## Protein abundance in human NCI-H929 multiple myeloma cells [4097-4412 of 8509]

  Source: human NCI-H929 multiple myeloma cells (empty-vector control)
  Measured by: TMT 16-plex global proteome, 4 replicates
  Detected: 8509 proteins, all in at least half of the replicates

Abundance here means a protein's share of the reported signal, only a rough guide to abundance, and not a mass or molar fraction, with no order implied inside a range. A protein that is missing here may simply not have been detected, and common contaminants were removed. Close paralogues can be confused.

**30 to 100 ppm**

| Gene | Name |
| --- | --- |
| ABCB10 | ATP-binding cassette sub-family B member 10, mitochondrial |
| ABHD16A | Phosphatidylserine lipase ABHD16A |
| ABL1 | Tyrosine-protein kinase ABL1 |
| ACSM3 | Acyl-coenzyme A synthetase ACSM3, mitochondrial |
| ACSS2 | Acetyl-coenzyme A synthetase, cytoplasmic |
| ADAM22 | Disintegrin and metalloproteinase domain-containing protein 22 |
| ADPRS | ADP-ribosylhydrolase ARH3 |
| AGFG2 | Arf-GAP domain and FG repeat-containing protein 2 |
| AGTPBP1 | Cytosolic carboxypeptidase 1 |
| ALAS1 | 5-aminolevulinate synthase, non-specific, mitochondrial |
| ALG11 | GDP-Man:Man(3)GlcNAc(2)-PP-Dol alpha-1,2-mannosyltransferase |
| AMPD3 | AMP deaminase 3 |
| ANKRD12 | Ankyrin repeat domain-containing protein 12 |
| ANKS1A | Ankyrin repeat and SAM domain-containing protein 1A |
| AP3S1 | AP-3 complex subunit sigma-1 |
| APAF1 | Apoptotic protease-activating factor 1 |
| APBB1IP | Amyloid beta A4 precursor protein-binding family B member 1-interacting protein |
| APTX | Aprataxin |
| ARHGAP21 | Rho GTPase-activating protein 21 |
| ARK2N | Protein ARK2N |
| ARPC1B | Actin-related protein 2/3 complex subunit 1B |
| ARPC3 | Actin-related protein 2/3 complex subunit 3 |
| ARPC4 | Actin-related protein 2/3 complex subunit 4 |
| ATF2 | Cyclic AMP-dependent transcription factor ATF-2 |
| ATG4B | Cysteine protease ATG4B |
| ATP11A | Phospholipid-transporting ATPase IH |
| ATP6V0A1 | V-type proton ATPase 116 kDa subunit a 1 |
| AUP1 | Lipid droplet-regulating VLDL assembly factor AUP1 |
| BCAS2 | Pre-mRNA-splicing factor SPF27 |
| BICD1 | Protein bicaudal D homolog 1 |
| BLTP1 | Bridge-like lipid transfer protein family member 1 |
| BLTP2 | Bridge-like lipid transfer protein family member 2 |
| BNIP1 | Vesicle transport protein SEC20 |
| BPHL | Serine hydrolase BPHL |
| BRCC3 | Lys-63-specific deubiquitinase BRCC36 |
| BUD23 | 18S rRNA (guanine-N(7))-methyltransferase |
| C19orf25 | UPF0449 protein C19orf25 |
| CAMKK2 | Calcium/calmodulin-dependent protein kinase kinase 2 |
| CARM1 | Histone-arginine methyltransferase CARM1 |
| CBFB | Core-binding factor subunit beta |
| CBLB | E3 ubiquitin-protein ligase CBL-B |
| CCDC12 | Coiled-coil domain-containing protein 12 |
| CCDC43 | Coiled-coil domain-containing protein 43 |
| CCDC51 | Mitochondrial potassium channel |
| CCL3/CCL3L1 | C-C motif chemokine 3 |
| CCNH | Cyclin-H |
| CCS | Copper chaperone for superoxide dismutase |
| CDKN1B | Cyclin-dependent kinase inhibitor 1B |
| CENPV | Centromere protein V |
| CEP192 | Centrosomal protein of 192 kDa |
| CEP250 | Centrosome-associated protein CEP250 |
| CETN2 | Centrin-2 |
| CFLAR | CASP8 and FADD-like apoptosis regulator |
| CHAC2 | Glutathione-specific gamma-glutamylcyclotransferase 2 |
| CHMP5 | Charged multivesicular body protein 5 |
| CHP1 | Calcineurin B homologous protein 1 |
| CLCN3 | H(+)/Cl(-) exchange transporter 3 |
| CLK3 | Dual specificity protein kinase CLK3 |
| CLP1 | Polyribonucleotide 5'-hydroxyl-kinase Clp1 |
| CLTA | Clathrin light chain A |
| CMC4 | Cx9C motif-containing protein 4 |
| CNPY4 | Protein canopy homolog 4 |
| COG6 | Conserved oligomeric Golgi complex subunit 6 |
| COQ5 | 2-methoxy-6-polyprenyl-1,4-benzoquinol methylase, mitochondrial |
| CRTAP | Cartilage-associated protein |
| CSNK1A1 | Casein kinase I isoform alpha |
| CSTF1 | Cleavage stimulation factor subunit 1 |
| CUTC | Copper homeostasis protein cutC homolog |
| CWC25 | Pre-mRNA-splicing factor CWC25 homolog |
| DBN1 | Drebrin |
| DDX28 | Probable ATP-dependent RNA helicase DDX28 |
| DEAF1 | Deformed epidermal autoregulatory factor 1 homolog |
| DECR2 | Peroxisomal 2,4-dienoyl-CoA reductase [(3E)-enoyl-CoA-producing] |
| DGKZ | Diacylglycerol kinase zeta |
| DHODH | Dihydroorotate dehydrogenase (quinone), mitochondrial |
| DMXL2 | DmX-like protein 2 |
| DNAJC17 | DnaJ homolog subfamily C member 17 |
| DNAJC21 | DnaJ homolog subfamily C member 21 |
| DNPH1 | 5-hydroxymethyl-dUMP N-hydrolase |
| DOCK4 | Dedicator of cytokinesis protein 4 |
| DOCK5 | Dedicator of cytokinesis protein 5 |
| DPH1 | 2-(3-amino-3-carboxypropyl)histidine synthase subunit 1 |
| DPYSL5 | Dihydropyrimidinase-related protein 5 |
| DSN1 | Kinetochore-associated protein DSN1 homolog |
| DSTN | Destrin |
| DTL | Denticleless protein homolog |
| EHHADH | Peroxisomal bifunctional enzyme |
| ELMOD2 | ELMO domain-containing protein 2 |
| ELOB | Elongin-B |
| ELP3 | Elongator complex protein 3 |
| ENOSF1 | Mitochondrial enolase superfamily member 1 |
| EPG5 | Ectopic P granules protein 5 homolog |
| ERI1 | 3'-5' exoribonuclease 1 |
| ERI3 | ERI1 exoribonuclease 3 |
| ESCO1 | N-acetyltransferase ESCO1 |
| ETV3 | ETS translocation variant 3 |
| EXOG | Nuclease EXOG, mitochondrial |
| FAM118B | Protein FAM118B |
| FAM120B | Constitutive coactivator of peroxisome proliferator-activated receptor gamma |
| FBXO3 | F-box only protein 3 |
| FBXO6 | F-box only protein 6 |
| FIS1 | Mitochondrial fission 1 protein |
| FLI1 | Friend leukemia integration 1 transcription factor |
| FN3K | Fructosamine-3-kinase |
| FNTA | Protein farnesyltransferase/geranylgeranyltransferase type-1 subunit alpha |
| FRMD8 | FERM domain-containing protein 8 |
| FSD1 | Fibronectin type III and SPRY domain-containing protein 1 |
| FTH1 | Ferritin heavy chain |
| GABPB2 | GA-binding protein subunit beta-2 |
| GATC | Glutamyl-tRNA(Gln) amidotransferase subunit C, mitochondrial |
| GCLM | Glutamate--cysteine ligase regulatory subunit |
| GDPGP1 | GDP-D-glucose phosphorylase 1 |
| GET4 | Golgi to ER traffic protein 4 homolog |
| GFER | FAD-linked sulfhydryl oxidase ALR |
| GGA3 | ADP-ribosylation factor-binding protein GGA3 |
| GNA11 | Guanine nucleotide-binding protein subunit alpha-11 |
| GPBP1 | Vasculin |
| GRB2 | Growth factor receptor-bound protein 2 |
| GRN | Progranulin |
| GSPT2 | Eukaryotic peptide chain release factor GTP-binding subunit ERF3B |
| GSTZ1 | Maleylacetoacetate isomerase |
| H2AC21 | Histone H2A type 2-B |
| HEXIM1 | Protein HEXIM1 |
| HGH1 | Protein HGH1 homolog |
| HJURP | Holliday junction recognition protein |
| HMGN2 | Non-histone chromosomal protein HMG-17 |
| HSH2D | Hematopoietic SH2 domain-containing protein |
| IFIT5 | Interferon-induced protein with tetratricopeptide repeats 5 |
| ING5 | Inhibitor of growth protein 5 |
| INO80B | INO80 complex subunit B |
| INTS5 | Integrator complex subunit 5 |
| IQGAP3 | Ras GTPase-activating-like protein IQGAP3 |
| IRF5 | Interferon regulatory factor 5 |
| IRF9 | Interferon regulatory factor 9 |
| IVNS1ABP | Influenza virus NS1A-binding protein |
| JCHAIN | Immunoglobulin J chain |
| KCNN3 | Small conductance calcium-activated potassium channel protein 3 |
| KCTD18 | BTB/POZ domain-containing protein KCTD18 |
| KHDC4 | KH homology domain-containing protein 4 |
| KIAA1671 | Uncharacterized protein KIAA1671 |
| KPNA1 | Importin subunit alpha-5 |
| L3MBTL3 | Lethal(3)malignant brain tumor-like protein 3 |
| LACTB | Serine beta-lactamase-like protein LACTB, mitochondrial |
| LRCH1 | Leucine-rich repeat and calponin homology domain-containing protein 1 |
| LRP8 | Low-density lipoprotein receptor-related protein 8 |
| LRPAP1 | Alpha-2-macroglobulin receptor-associated protein |
| LSM6 | U6 snRNA-associated Sm-like protein LSm6 |
| LYRM7 | Complex III assembly factor LYRM7 |
| MAGEA1 | Melanoma-associated antigen 1 |
| MAGEB2 | Melanoma-associated antigen B2 |
| MAGEC1 | Melanoma-associated antigen C1 |
| MAN2C1 | Alpha-mannosidase 2C1 |
| MAP2K7 | Dual specificity mitogen-activated protein kinase kinase 7 |
| MAP3K7 | Mitogen-activated protein kinase kinase kinase 7 |
| MAP7 | Ensconsin |
| MAPK8 | Mitogen-activated protein kinase 8 |
| MAPRE2 | Microtubule-associated protein RP/EB family member 2 |
| MAPRE3 | Microtubule-associated protein RP/EB family member 3 |
| MAST3 | Microtubule-associated serine/threonine-protein kinase 3 |
| MAU2 | MAU2 chromatid cohesion factor homolog |
| MAZ | Myc-associated zinc finger protein |
| MED27 | Mediator of RNA polymerase II transcription subunit 27 |
| METTL2B | tRNA N(3)-cytidine methyltransferase METTL2B |
| MGAT5 | Alpha-1,6-mannosylglycoprotein 6-beta-N-acetylglucosaminyltransferase A |
| MLLT1 | Protein ENL |
| MMAB | Corrinoid adenosyltransferase MMAB |
| MOB1B | MOB kinase activator 1B |
| MORF4L1 | Mortality factor 4-like protein 1 |
| MOSPD2 | Motile sperm domain-containing protein 2 |
| MRPL3 | Large ribosomal subunit protein uL3m |
| MRPL48 | Large ribosomal subunit protein mL48 |
| MRPS34 | Small ribosomal subunit protein mS34 |
| MRRF | Ribosome-recycling factor, mitochondrial |
| MRTFB | Myocardin-related transcription factor B |
| MSRA | Mitochondrial peptide methionine sulfoxide reductase |
| MTMR9 | Myotubularin-related protein 9 |
| MTSS1 | Protein MTSS 1 |
| NCBP3 | Nuclear cap-binding protein subunit 3 |
| NDUFAF3 | NADH dehydrogenase [ubiquinone] 1 alpha subcomplex assembly factor 3 |
| NDUFAF7 | Protein arginine methyltransferase NDUFAF7, mitochondrial |
| NEMP1 | Nuclear envelope integral membrane protein 1 |
| NFIL3 | Nuclear factor interleukin-3-regulated protein |
| NIPSNAP3A | Protein NipSnap homolog 3A |
| NIT1 | Deaminated glutathione amidase |
| NKAP | NF-kappa-B-activating protein |
| NR2C2 | Nuclear receptor subfamily 2 group C member 2 |
| NSUN6 | tRNA (cytosine(72)-C(5))-methyltransferase NSUN6 |
| NT5DC2 | 5'-nucleotidase domain-containing protein 2 |
| NTHL1 | Endonuclease III-like protein 1 |
| NUBP2 | Cytosolic Fe-S cluster assembly factor NUBP2 |
| NUDT16 | U8 snoRNA-decapping enzyme |
| NUMB | Protein numb homolog |
| NUMBL | Numb-like protein |
| NUP42 | Nucleoporin NUP42 |
| NUP43 | Nucleoporin Nup43 |
| OSBPL6 | Oxysterol-binding protein-related protein 6 |
| OXNAD1 | Oxidoreductase NAD-binding domain-containing protein 1 |
| P3H1 | Prolyl 3-hydroxylase 1 |
| PABPN1/BCL2L2 | Polyadenylate-binding protein 2 |
| PAN2 | PAN2-PAN3 deadenylation complex catalytic subunit PAN2 |
| PAPOLG | Poly(A) polymerase gamma |
| PCMTD1 | Protein-L-isoaspartate O-methyltransferase domain-containing protein 1 |
| PDRG1 | p53 and DNA damage-regulated protein 1 |
| PEX5 | Peroxisomal targeting signal 1 receptor |
| PHKA1 | Phosphorylase b kinase regulatory subunit alpha, skeletal muscle isoform |
| PI4K2A | Phosphatidylinositol 4-kinase type 2-alpha |
| PIK3CG | Phosphatidylinositol 4,5-bisphosphate 3-kinase catalytic subunit gamma isoform |
| PIP4K2C | Phosphatidylinositol 5-phosphate 4-kinase type-2 gamma |
| PITPNM1 | Membrane-associated phosphatidylinositol transfer protein 1 |
| PKMYT1 | Membrane-associated tyrosine- and threonine-specific cdc2-inhibitory kinase |
| PNPO | Pyridoxine-5'-phosphate oxidase |
| POLR3F | DNA-directed RNA polymerase III subunit RPC6 |
| POMGNT1 | Protein O-linked-mannose beta-1,2-N-acetylglucosaminyltransferase 1 |
| PPIP5K1 | Inositol hexakisphosphate and diphosphoinositol-pentakisphosphate kinase 1 |
| PPP1R12C | Protein phosphatase 1 regulatory subunit 12C |
| PPP2R5C | Serine/threonine-protein phosphatase 2A 56 kDa regulatory subunit gamma isoform |
| PRAG1 | Inactive tyrosine-protein kinase PRAG1 |
| PRIM2 | DNA primase large subunit |
| PRNP | Major prion protein |
| PRPF40B | Pre-mRNA-processing factor 40 homolog B |
| PRRC1 | Protein PRRC1 |
| PRUNE1 | Exopolyphosphatase PRUNE1 |
| PRXL2A | Peroxiredoxin-like 2A |
| PSMB5 | Proteasome subunit beta type-5 |
| PSMB8 | Proteasome subunit beta type-8 |
| PSMG2 | Proteasome assembly chaperone 2 |
| PTGR3 | Prostaglandin reductase 3 |
| PTPN12 | Tyrosine-protein phosphatase non-receptor type 12 |
| PTPRF | Receptor-type tyrosine-protein phosphatase F |
| RAB11FIP5 | Rab11 family-interacting protein 5 |
| RAB2B | Ras-related protein Rab-2B |
| RAB30 | Ras-related protein Rab-30 |
| RAB39B | Ras-related protein Rab-39B |
| RAB3D | Ras-related protein Rab-3D |
| RAD18 | E3 ubiquitin-protein ligase RAD18 |
| RAP2A | Ras-related protein Rap-2a |
| RBMS1 | RNA-binding motif, single-stranded-interacting protein 1 |
| RECQL4 | ATP-dependent DNA helicase Q4 |
| RELB | Transcription factor RelB |
| REST | RE1-silencing transcription factor |
| RFX1 | MHC class II regulatory factor RFX1 |
| RIOK3 | Serine/threonine-protein kinase RIO3 |
| RNF123 | E3 ubiquitin-protein ligase RNF123 |
| RNF220 | E3 ubiquitin-protein ligase RNF220 |
| RNPC3 | RNA-binding region-containing protein 3 |
| RPE | Ribulose-phosphate 3-epimerase |
| RPRD1A | Regulation of nuclear pre-mRNA domain-containing protein 1A |
| RSRC1 | Serine/Arginine-related protein 53 |
| RSRC2 | Arginine/serine-rich coiled-coil protein 2 |
| RTN4 | Reticulon-4 |
| RWDD1 | RWD domain-containing protein 1 |
| SAMD4B | Protein Smaug homolog 2 |
| SAP30BP | SAP30-binding protein |
| SBDS | Ribosome maturation protein SBDS |
| SCYL3 | Protein-associating with the carboxyl-terminal domain of ezrin |
| SECISBP2 | Selenocysteine insertion sequence-binding protein 2 |
| SERPINF1 | Pigment epithelium-derived factor |
| SIKE1 | Suppressor of IKBKE 1 |
| SIRT2 | NAD-dependent protein deacetylase sirtuin-2 |
| SKI | Ski oncogene |
| SKIL | Ski-like protein |
| SLC16A3 | Monocarboxylate transporter 4 |
| SLC25A25 | Mitochondrial adenyl nucleotide antiporter SLC25A25 |
| SLC35B2 | Adenosine 3'-phospho 5'-phosphosulfate transporter 1 |
| SMAP1 | Stromal membrane-associated protein 1 |
| SNRPB/SNRPN | Small nuclear ribonucleoprotein-associated proteins B and B' |
| SNRPB2 | U2 small nuclear ribonucleoprotein B'' |
| SNX29 | Sorting nexin-29 |
| SPICE1 | Spindle and centriole-associated protein 1 |
| SQLE | Squalene monooxygenase |
| SRSF6 | Serine/arginine-rich splicing factor 6 |
| STIM2 | Stromal interaction molecule 2 |
| SUDS3 | Sin3 histone deacetylase corepressor complex component SDS3 |
| SUMO4 | Small ubiquitin-related modifier 4 |
| SUV39H1 | Histone-lysine N-methyltransferase SUV39H1 |
| TAPBP | Tapasin |
| TBCK | TBC domain-containing protein kinase-like protein |
| TCEAL3/TCEAL5 | Transcription elongation factor A protein-like 3 |
| TDRD7 | Tudor domain-containing protein 7 |
| TIMELESS | Protein timeless homolog |
| TIMM17B | Mitochondrial import inner membrane translocase subunit Tim17-B |
| TIMMDC1 | Complex I assembly factor TIMMDC1, mitochondrial |
| TM9SF2 | Transmembrane 9 superfamily member 2 |
| TMEM161A | Transmembrane protein 161A |
| TMEM38B | Trimeric intracellular cation channel type B |
| TOLLIP | Toll-interacting protein |
| TOM1L2 | TOM1-like protein 2 |
| TRMT10A | tRNA methyltransferase 10 homolog A |
| TRPT1 | tRNA 2'-phosphotransferase 1 |
| TSC1 | Hamartin |
| TSEN34 | tRNA-splicing endonuclease subunit Sen34 |
| TSEN54 | tRNA-splicing endonuclease subunit Sen54 |
| TTC7A | Tetratricopeptide repeat protein 7A |
| TWF2 | Twinfilin-2 |
| TXNL4A | Thioredoxin-like protein 4A |
| UBAC1 | Ubiquitin-associated domain-containing protein 1 |
| UBE2E3 | Ubiquitin-conjugating enzyme E2 E3 |
| UBE2V2 | Ubiquitin-conjugating enzyme E2 variant 2 |
| URGCP | Up-regulator of cell proliferation |
| VAV2 | Guanine nucleotide exchange factor VAV2 |
| VPS26B | Vacuolar protein sorting-associated protein 26B |
| VPS41 | Vacuolar protein sorting-associated protein 41 homolog |
| VRK3 | Serine/threonine-protein kinase VRK3 |
| WBP4 | WW domain-binding protein 4 |
| WDR47 | WD repeat-containing protein 47 |
| WDR5 | WD repeat-containing protein 5 |
| WDR62 | WD repeat-containing protein 62 |
| WEE1 | Wee1-like protein kinase |
| XPNPEP3 | Xaa-Pro aminopeptidase 3 |
| XRCC4 | DNA repair protein XRCC4 |
| YBX3 | Y-box-binding protein 3 |
| ZAP70 | Tyrosine-protein kinase ZAP-70 |
| ZNF143 | Zinc finger protein 143 |
| ZNF207 | BUB3-interacting and GLEBS motif-containing protein ZNF207 |
| ZNF48 | Zinc finger protein 48 |
| ZYG11B | Protein zyg-11 homolog B |